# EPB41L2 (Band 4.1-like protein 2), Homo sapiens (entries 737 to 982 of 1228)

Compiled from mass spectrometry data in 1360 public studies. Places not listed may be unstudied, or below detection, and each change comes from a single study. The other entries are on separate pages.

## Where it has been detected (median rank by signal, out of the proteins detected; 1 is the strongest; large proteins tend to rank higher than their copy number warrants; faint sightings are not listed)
U-937 cells — no. 3700 of 5800 (1 study)
double-positive cells — no. 3800 of 5800 (1 study)
naive T cells — no. 3700 of 5400 (1 study)
TT cells — no. 4600 of 8100 (1 study)
Merkel cell carcinoma xenograft tumor (Homo sapiens with Mus musculus) — no. 5400 of 11000 (1 study)
Mast97 cells — no. 4800 of 8700 (1 study)
SH-SY5Y cells — no. 4900 of 8700 (3 studies, 2400 to 6300)
neurons — no. 4000 of 5800 (1 study)
SK-N-BE(2) cells — no. 4100 of 6000 (1 study)
NCI-H660 cells — no. 5800 of 9500 (1 study)

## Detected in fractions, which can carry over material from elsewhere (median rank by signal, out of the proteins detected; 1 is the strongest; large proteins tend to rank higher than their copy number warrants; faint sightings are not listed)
Huh7 cells, cytoplasm — no. 33 of 5700 (1 study)
spinal cord, synaptoneurosomes — no. 46 of 5500 (1 study)
Ewing sarcoma xenograft tumors, plasma membrane (Homo sapiens with Mus musculus) — no. 33 of 1800 (1 study)
cerebrospinal fluid, extracellular vesicles — no. 17 of 470 (1 study)
LAPC-4 cells, extracellular vesicles — no. 60 of 5600 (1 study)
A549 cells, early endosomes (Homo sapiens with Influenza A virus) — no. 72 of 7400 (1 study)
HEK293T cells, gel filtration complex fractions — no. 35 of 1500 (1 study)
lens, urea-insoluble fraction — no. 19 of 400 (1 study)
PANC-1 cells, extracellular vesicles — no. 48 of 2500 (1 study)
retina, RIPA buffer extract — no. 68 of 4600 (1 study)
retina, lysis buffer extract — no. 68 of 4400 (1 study)
K562 cells, mitochondria insoluble fraction — no. 59 of 2700 (1 study)
brain white matter, myelin — no. 85 of 4600 (1 study)
skin fibroblasts, extracellular vesicles — no. 30 of 520 (1 study)
K562 cells, mitochondria — no. 74 of 3100 (1 study)
fibroblasts, organelles — no. 110 of 6700 (1 study)
fibroblasts, organelles (Homo sapiens with Murine respirovirus) — no. 110 of 6700 (1 study)
hippocampus, lysis buffer extract — no. 110 of 4300 (1 study)
A549 cells, late endosomes (Homo sapiens with Influenza A virus) — no. 160 of 7200 (1 study)
MT-2 cells, extracellular vesicles (Homo sapiens with human T-lymphotropic virus 1) — no. 46 of 570 (1 study)
HEK293T cells, microsomes — no. 160 of 6400 (1 study)
appendix, lysosome-enriched fraction — no. 99 of 2100 (1 study)
aortic valve, extracellular vesicles — no. 70 of 900 (1 study)
stomach, ultrafiltrate below 10 kDa — no. 100 of 1700 (1 study)
trophectoderm stem cells, extracellular vesicles — no. 120 of 2300 (1 study)
U2OS cells, microtubule-enriched residue — no. 140 of 2800 (1 study)
K562 cells, lysosomes — no. 160 of 3700 (1 study)
K562 cells, extracellular vesicles — no. 110 of 1700 (2 studies, 54 to 170)
hippocampus, RIPA buffer extract — no. 170 of 4200 (1 study)
HCT116 cells, membranes — no. 160 of 3800 (1 study)
HEK293 cells, mitochondria — no. 140 of 2900 (7 studies, 73 to 740)
Expi293F cells, extracellular vesicles — no. 140 of 2900 (1 study)
U2OS cells, mitochondria — no. 130 of 2100 (1 study)
MCF10A cells, extracellular vesicles — no. 93 of 1000 (1 study)
Huh7 cells, nucleus — no. 200 of 4200 (1 study)
cerebral cortex, microvessels — no. 250 of 6100 (1 study)
HEK293T cells, extracellular vesicles — no. 170 of 2300 (4 studies, 22 to 340)
ARPE-19 cells, early endosomes — no. 170 of 2600 (1 study)
glioblastoma cells, mitochondria-associated membranes — no. 310 of 7500 (1 study)
subventricular zone, extracellular matrix — no. 95 of 700 (1 study)
retina, extracellular vesicles — no. 130 of 1300 (1 study)
fibroblasts, nucleus — no. 310 of 6600 (1 study)
fibroblasts, nucleus (Homo sapiens with Murine respirovirus) — no. 310 of 6600 (1 study)
KM12L4a cells, culture medium — no. 200 of 2700 (1 study)
fibroblasts, mitochondria — no. 190 of 2300 (1 study)
cancer-associated fibroblasts, culture medium — no. 250 of 4100 (1 study)
IMR-5 cells, plasma membrane — no. 270 of 4500 (1 study)
MOLM-14 cells, extracellular vesicles — no. 220 of 2800 (1 study)
786-O cells, extracellular vesicles — no. 110 of 690 (1 study)
caudate nucleus, extracellular vesicles — no. 120 of 840 (1 study)
iPSC-derived astrocytes, extracellular vesicles — no. 260 of 3600 (1 study)
iPSC-derived astrocytes, extracellular vesicles (Homo sapiens with JC polyomavirus) — no. 260 of 3600 (1 study)
white matter, extracellular vesicles — no. 260 of 3500 (1 study)
hippocampus, extracellular vesicles — no. 130 of 870 (1 study)
MDA-MB-231 cells, sheddome supernatant — no. 200 of 2100 (1 study)
HIPEC cells, extracellular vesicles — no. 220 of 2200 (1 study)
MRC-5 cells, membranes — no. 240 of 2800 (1 study)
PC-3 cells, membranes — no. 310 of 4600 (1 study)
A3.01 cells, extracellular vesicles — no. 130 of 770 (1 study)
K562 cells, lysosomal insoluble fraction — no. 290 of 3600 (1 study)
K562 cells, mitochondria soluble fraction — no. 230 of 2200 (1 study)
brain, sarkosyl-insoluble fraction — no. 250 of 2500 (1 study)
MRC-5 cells, extracellular vesicles — no. 140 of 830 (1 study)
PC-3 cells, extracellular vesicles — no. 160 of 1000 (1 study)
Jurkat cells, extracellular vesicles — no. 330 of 4100 (2 studies, 60 to 610)
prefrontal cortex, extracellular vesicles — no. 150 of 820 (1 study)
SW480 cells, extracellular vesicles — no. 220 of 1600 (2 studies, 140 to 300)
colorectal cancer cell lines, culture medium — no. 350 of 4100 (1 study)
glioma cells, extracellular vesicles — no. 170 of 980 (1 study)
adipocytes, mitochondria — no. 250 of 2000 (1 study)
3D bone model, culture medium — no. 270 of 2300 (1 study)
spinal cord, insoluble fraction — no. 150 of 690 (1 study)
HEK293 cells, soluble fraction — no. 380 of 4300 (1 study)
cardiac progenitor cells, extracellular vesicles — no. 220 of 1300 (1 study)
cerebral cortex, synaptoneurosomes — no. 450 of 5400 (1 study)
HIPEC cells, extracellular vesicles (Homo sapiens with Human betaherpesvirus 5) — no. 300 of 2300 (1 study)
brain microvessels, microvessels — no. 260 of 1600 (1 study)
HEK293 cells, nucleoplasm — no. 390 of 3700 (2 studies, 300 to 490)
angular gyrus, sarkosyl-insoluble fraction — no. 560 of 7500 (1 study)
H1299 cells, nuclear inclusions — no. 380 of 3300 (1 study)
RPE1 cells, DNA-protein cross-links — no. 320 of 2200 (1 study)
virions (Human betaherpesvirus 5 with Homo sapiens) — no. 360 of 2800 (1 study)
K562 cells, SMA-resistant membranes — no. 180 of 710 (1 study)
ARPE-19 cells, late endosomes — no. 350 of 2400 (1 study)
RPE1 cells, chromatin — no. 490 of 4600 (1 study)
metastatic melanoma tissue, extracellular vesicles — no. 560 of 6000 (1 study)
NCCIT cells, membranes — no. 430 of 3400 (1 study)
KOPN-8 cells, cell surface — no. 340 of 2100 (1 study)
K562 cells, NP-40-soluble fraction — no. 550 of 5400 (1 study)
frontal cortex, extracellular matrix — no. 240 of 900 (1 study)
HEK293 cells, exported nanoparticle-condensate complexes — no. 390 of 2500 (1 study)
frontal cortex, sarkosyl-insoluble fraction — no. 360 of 2100 (1 study)
iPSC-derived astrocytes, culture medium — no. 450 of 3100 (1 study)
carotid atherosclerotic plaque, extracellular vesicles — no. 240 of 900 (1 study)
breast adipose tissue, extracellular vesicles — no. 390 of 2300 (1 study)
pancreatic cancer cell lines, culture medium — no. 530 of 4100 (1 study)
LN-308 cells, culture medium — no. 270 of 1100 (1 study)
lung, extracellular vesicles — no. 360 of 1800 (1 study)
brain, total lysate — no. 280 of 1100 (1 study)
HepG2 cells, mitochondria — no. 350 of 1700 (1 study)
angular gyrus, Sarkosyl-soluble fraction — no. 540 of 4000 (1 study)
MDA-MB-231 cells, membranes — no. 580 of 4300 (1 study)
engineered vascular tissue, soluble extract — no. 800 of 8100 (1 study)
MDS-L cells, nucleus — no. 440 of 2400 (1 study)
WI-26 fibroblasts, culture medium — no. 400 of 2000 (1 study)
U2OS cells, chromatin — no. 540 of 3600 (2 studies, 300 to 790)
myoblasts, membranes — no. 510 of 3000 (1 study)
kidney organoids, cellular fraction — no. 610 of 4100 (1 study)
HCT116 cells, nucleus — no. 610 of 4100 (2 studies, 550 to 670)
HEK293 cells, chromatin — no. 650 of 4500 (1 study)
MDA-MB-231 cells, extracellular vesicles — no. 430 of 2000 (2 studies, 420 to 440)
plasma cells, cell surface — no. 590 of 3500 (1 study)
NB-EBC1 cells, plasma membrane — no. 700 of 5000 (1 study)
colorectal cancer organoids, culture medium — no. 610 of 3700 (1 study)
virions (Zaire ebolavirus with Homo sapiens) — no. 590 of 3300 (1 study)
LoVo cells, extracellular vesicles — no. 450 of 2000 (1 study)
substantia nigra pars compacta, neuromelanin granules — no. 350 of 1200 (1 study)
HT-29 cells, extracellular vesicles — no. 500 of 2300 (1 study)
Man-13 embryonic stem cells, culture medium — no. 500 of 2300 (1 study)
apoptotic bodies, extracellular vesicles — no. 500 of 2200 (1 study)
aorta, heparin cation exchange peak — no. 450 of 1900 (1 study)
HEK293 cells, Sarkosyl-soluble fraction — no. 610 of 3300 (1 study)
NLF cells, plasma membrane — no. 690 of 4300 (1 study)
HEK293F cells, microsomes — no. 620 of 3500 (1 study)
engineered vascular tissue, ECM-enriched extract (guanidine) — no. 940 of 7800 (1 study)
MDA-MB-231 cells, culture medium — no. 590 of 3000 (1 study)
OVCAR-8 cells, cell surface — no. 390 of 1300 (1 study)
SEM cells, cell surface — no. 530 of 2400 (1 study)
brain microvascular endothelial cells, extracellular vesicles — no. 430 of 1500 (1 study)
COLO 205 cells, extracellular vesicles — no. 500 of 2100 (1 study)
ARH-77 cells, cell surface — no. 550 of 2500 (1 study)
PANC-1 cells, culture medium — no. 520 of 2200 (2 studies, 380 to 660)
MOLM-13 cells, mitochondria — no. 510 of 2100 (1 study)
neuroblastoma xenograft, plasma membrane — no. 740 of 4400 (1 study)
lung cancer cell lines, culture medium — no. 720 of 4100 (1 study)
vascular smooth muscle cells, extracellular vesicles — no. 700 of 3900 (1 study)
REH cells, cell surface — no. 540 of 2300 (1 study)
HCT116 cells, extracellular vesicles — no. 480 of 1800 (1 study)
HCT116 cells, cytoplasm — no. 620 of 3000 (2 studies, 500 to 750)
middle frontal gyrus, membranes — no. 470 of 1700 (1 study)
LS1034 cells, culture medium — no. 870 of 5700 (1 study)
Caco-2 cells, culture medium — no. 520 of 2000 (1 study)
rhabdomyosarcoma cells, membranes — no. 780 of 4500 (1 study)
pancreatic stellate cells, culture medium — no. 540 of 2100 (1 study)
foreskin fibroblasts, nucleus — no. 790 of 4500 (1 study)
KG-1a cells, SMA-resistant membranes — no. 640 of 2700 (1 study)
foreskin fibroblasts, cytoplasm — no. 960 of 5900 (1 study)
aorta, whole extract — no. 570 of 2000 (1 study)
MEG-01 cells, secretome — no. 620 of 2300 (1 study)
Jurkat cells, nucleus — no. 570 of 1900 (1 study)
BLaER1 cells, chromatin — no. 900 of 4800 (1 study)
Caco-2 cells, membranes — no. 670 of 2600 (1 study)
SUP-B15 cells, cell surface — no. 650 of 2300 (1 study)
RS4;11 cells, cell surface — no. 720 of 2600 (1 study)
HEK293F cells, nucleus — no. 1000 of 5100 (1 study)
BV-173 cells, cell surface — no. 700 of 2500 (1 study)
HEK293T cells, mitochondria — no. 750 of 2800 (2 studies)
HEK293T cells, lysosomes — no. 750 of 2700 (1 study)
U2OS cells, mitochondrial membranes — no. 880 of 3600 (1 study)
iPSC-derived motor neurons, synaptosomes — no. 850 of 3300 (1 study)
kidney organoids, extracellular matrix — no. 910 of 3500 (1 study)
retinal pigment epithelium, mitochondria-enriched fraction — no. 1100 of 4100 (1 study)
pancreatic cancer cell lines, cell surface — no. 1000 of 3600 (1 study)
ASC52telo cells, extracellular vesicles — no. 1100 of 3700 (1 study)
BEAS-2B cells, nucleus — no. 1100 of 3600 (1 study)
naive pluripotent stem cells, chromatin — no. 1600 of 5600 (1 study)

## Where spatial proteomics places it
plasma membrane — U2OS cells, MRC-5 cells, HFFF2 cells, fibroblasts, liver, SGBS adipocytes, THP-1 cells, iNeurons, CFBE41o- cells
cytoplasm — MRC-5 cells, fibroblasts

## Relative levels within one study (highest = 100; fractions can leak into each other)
bone cancer cell lines 100, liver cancer cell lines 65, kidney cancer cell lines 63, large intestine cancer cell lines 57, down to autonomic ganglia cancer cell lines 10
hCMEC/D3 cells plasma membrane 100, HBMEC/ciB cells plasma membrane 77, hCMEC/D3 cells crude membranes 55, HBMEC/ciB cells crude membranes 39
HCC1569 cells 100, BT-549 cells 60, HCC1187 cells 37, MCF7 cells 36, down to LCC2 cells 16
BT-20 cells 100, HCC1143 cells 85, HCC38 cells 66, CAL-51 cells 63, down to T47D cells 29
HCC2157 cells 100, MDA-MB-231 cells 53, HCC1599 cells 52, BT-549 cells 47, down to MDA-MB-468 cells 35
Kupffer cells 100, hepatic stellate cells 75, liver sinusoidal endothelial cells 54, hepatocytes 1
RKO cells 100, induced pluripotent stem cells 83, HT-29 cells 25
Caki-2 cells 100, Caki-1 cells 90, ACHN cells 79, A-498 cells 52, down to ECRF24 cells 45
KOPN-8 cells cell surface 100, REH cells cell surface 63, SEM cells cell surface 60, SUP-B15 cells cell surface 48, down to TOM-1 cells cell surface 19
SET-2 cells 100, UT-7 cells 95, SKM-1 cells 59, KG-1a cells 54, down to HL-60 cells 1
RPMI-7951 cells 100, SK-MEL-3 cells 55, A375 cells 55, SK-MEL-1 cells 51, down to G-361 cells 44
COG-LL-319h cells 100, Kasumi-2 cells 91, MHH-CALL-3 cells 85, COG-LL-402h cells 75, down to COG-LL-394h cells 6
KYSE-270 cells 100, SU.86.86 cells 57, TT cells 2
2102Ep cells 100, embryonic stem cells 36, foreskin fibroblasts 12
Caco-2 cells membranes 100, PNT2 cells membranes 42
MKN cells 100, HFE cells 29, NUGC cells 1
fractions of trophectoderm stem cells: extracellular vesicles 100, nanovesicles 9, whole 6
HEK293T cells 100, Jurkat cells 41, CAL-33 cells 28, SK-N-AS cells 24
adipocytes 100, white adipose tissue 74, stromal vascular fraction 48
U2OS cells 100, HEK293T cells 46, HCT116 cells 37, RPE1 cells 27
SNU-387 cells 100, Huh7 cells 85, PLC/PRF/5 cells 63, Hep3B cells 59, down to HuH-6 cells 18
NCI-H1975 cells 100, SK-MEL-2 cells 70, LPS141 cells 68, BLM cells 58, down to SK-MEL-147 cells 26
cancer-associated fibroblasts culture medium 100, colorectal cancer cell lines culture medium 79, pancreatic cancer cell lines culture medium 59, lung cancer cell lines culture medium 39
PANC-1 cells 100, AsPC-1 cells 93, Panc 10.05 cells 67, SW1990 cells 45, down to HPAC cells 22
U2OS cells 100, A549 cells 55, GAMG cells 47, HepG2 cells 43, down to LNCaP cells 4
SNU-387 cells 100, Huh7 cells 86, PLC/PRF/5 cells 63, Hep3B cells 59, down to Huh-6 cells 18
NCI-H1975 cells culture medium 100, NCI-H23 cells culture medium 58, NCI-H1437 cells culture medium 18
GIN31 cells 100, GIN8 cells 83, GIN28 cells 52, astrocytes 48
GIN8 cells membranes 100, GIN28 cells membranes 52, GIN31 cells membranes 50, astrocytes membranes 45
PANC-1 and stellate cell co-culture 100, PANC-1 cells 97, pancreatic stellate cells 6
PANC-1 cells 100, PANC-1 and stellate cell co-culture 81, pancreatic stellate cells 19
SK-OV-3 cells 100, KURAMOCHI cells 31, JHOC-5 cells 26, ES-2 cells 23, down to A2780 cells 9
fractions of DiFi cells: extracellular vesicles 100, heavy extracellular vesicles 9
K562 cells 100, MOLM-16 cells 58, NOMO-1 cells 36
MDA-MB-231 cells 100, BT-549 cells 65, MCF10A cells 40
fractions of HEK293T cells: whole 100, microsomes 99, REEP5-positive ER membrane vesicles 44
fractions of aorta: anion exchange early peak 100, whole extract 32, anion exchange late peak 20
fractions of aorta: heparin cation exchange peak 100, whole extract 55, anion exchange late peak 48
fractions of MDA-MB-231 cells: motile vesicles 100, small extracellular vesicles 68, large extracellular vesicles 46, blebbisomes 32

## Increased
second-passage xenograft vs primary sample [FACS-purified hCD45+ hCD33+ leukemic blasts from acute myeloid leukemia]: 4.2x (n=5)
7 days storage vs immediate processing, citrate tube [large extracellular vesicles isolated from blood plasma of healthy adults]: 28x (n=3)
BT-549 triple-negative breast cancer cells vs non-tumorigenic MCF-10A cells [human BT-549 breast cancer cells vs human MCF-10A breast epithelial cells]: 1.7x (n=9)
3D culture vs 2D culture [human C3A hepatocellular carcinoma cells]: 2x (n=3)
tazemetostat vs DMSO, wild-type HIV-1 infection [human CD4+ T cells infected in vitro with wild-type HIV-1]: 2.1x (n=6)
doxycycline-induced anti-PRSS35 shRNA vs anti-PRSS35 shRNA without doxycycline (DMSO) [extracellular matrix purified from cultured human dermal fibroblasts with inducible shRNA, treated with sorbitol]: 1.9x (n=3)
Barrett's esophagus vs normal esophagus [esophageal biopsies from humans]: 2.6x (n=5)
5 µM FRB56 vs untreated [patient-derived GNS166 glioma stem cells cultured as adherent neural stem cell cultures]: 1.5x (n=4)
HNF4A DNA-binding domain deletion vs wild type, at day 9 [hepatic progenitor cells (day 9 of differentiation) derived from human embryonic stem cells]: 3.1x (n=4)
HNF4A DNA-binding domain deletion vs wild type, at day 16 [immature hepatocytes (day 16 of differentiation) derived from human embryonic stem cells]: 3.5x (n=4)
serum starvation (0.01% FBS, 1 day) vs complete medium [proliferative early-passage human IMR90 lung fibroblasts]: 1.7x (n=3)
iPSC 201B7 vs parental dermal fibroblasts [human induced pluripotent stem cells 201B7 vs human dermal fibroblasts HDF1388 in culture]: 1.9x (n=3)
passage 0 vs day 17 of differentiation [human induced pluripotent stem cells differentiated into keratinocytes in culture]: 1.5x (n=5)
day 7 of differentiation vs day 0 iPSCs [human Ff-I01 iPSCs differentiated into hepatocyte-like cells in 2D culture]: 1.7x (n=3)
day 9 of differentiation vs day 0 iPSCs [human Ff-I01 iPSCs differentiated into hepatocyte-like cells in 2D culture]: 2x (n=3)
day 11 of differentiation vs day 0 iPSCs [human Ff-I01 iPSCs differentiated into hepatocyte-like cells in 2D culture]: 1.8x (n=3)
day 13 of differentiation vs day 0 iPSCs [human Ff-I01 iPSCs differentiated into hepatocyte-like cells in 2D culture]: 1.5x (n=3)
polyomavirus BK nephropathy vs stable graft function control [formalin-fixed paraffin-embedded kidney transplant biopsies from patients]: quantified only in BK nephropathy (n=5, technical repeats)
day 34 vs day 22 of differentiation [kidney organoids differentiated from human induced pluripotent stem cells]: 2.3x (n=3)
HFrEF without right ventricular dysfunction vs non-failing donor hearts [left ventricular myocardium of human hearts]: 1.6x (n=10)
lymphocyte-rich hepatocellular carcinoma vs adjacent normal tissue [formalin-fixed paraffin-embedded liver tissue from patients with hepatocellular carcinoma]: 1.5x (n=13)
severe alcohol-related hepatitis vs healthy liver [RIPA-soluble protein fraction of human liver tissue]: 1.9x (n=11)
alcohol-related cirrhosis vs healthy liver [RIPA-soluble protein fraction of human liver tissue]: 1.9x (n=11)
M1 macrophages vs monocytes [monocyte-derived myeloid cells from healthy human blood donors vs monocytes from healthy human blood donors]: 5x (n=3)
M2 macrophages vs monocytes [monocyte-derived myeloid cells from healthy human blood donors vs monocytes from healthy human blood donors]: 10x (n=3)
M2a vs M1 polarization, both in 2D culture [human macrophages cultured on type I collagen]: 4.3x (n=2)
long-term estrogen-deprived (LTED) vs parental, both serum-starved and unstimulated [human MCF7 breast cancer cells]: 3.9x (n=3)
long-term estrogen-deprived (LTED) cells in their own estrogen-free medium vs parental cells in normal medium [human MCF7 breast cancer cells]: 6.2x (n=3)
long-term estrogen deprivation vs parental regular medium [human MCF7 breast cancer cells]: 6.4x (n=3)